CYP71B15 – Bifunctional dihydrocamalexate synthase/camalexin synthase in Arabidopsis thaliana

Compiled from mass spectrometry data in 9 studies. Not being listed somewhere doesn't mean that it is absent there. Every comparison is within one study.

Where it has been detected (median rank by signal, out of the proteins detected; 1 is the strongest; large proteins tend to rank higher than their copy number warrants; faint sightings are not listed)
  root: #2500 of 7600 (3 studies, 1500 to 4000)
  whole plant: #5200 of 10000 (1 study)

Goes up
  leaves of mature rosette of Arabidopsis thaliana; ciaf1-1 mutant vs wild type Col-0: 2.4-fold (n=2)
  leaves of 28-day-old Arabidopsis thaliana plants; pNHP1 line vs wild type: 7.2-fold (n=3)
  leaves of 28-day-old Arabidopsis thaliana plants; pNHP2 line vs wild type: 10-fold (n=3)
  12-day-old Arabidopsis thaliana seedlings; snap33-1 mutant vs wild type: 32-fold (n=3)

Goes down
  roots of 11-day-old Arabidopsis thaliana seedlings; 10 mM KNO3 vs 1 mM KNO3, in nlp7 mutant: 9.1-fold (n=4)
  15-day-old Arabidopsis thaliana Col-0 seedlings grown on MS agar with 1% sucrose; cycloheximide (24 h) vs no cycloheximide (24 h), wild type: quantified only in WT 24 h (n=5)

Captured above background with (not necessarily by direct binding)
  anti-GFP pull-downs from leaves of adult Arabidopsis thaliana plants inoculated with Pseudomonas syringae pv. tomato DC3000 (HopZ1a); YFP-RH3 pull-down vs untransformed control, Pst DC3000 (HopZ1a) inoculated: quantified only in RH3 HopZ1a (n=3)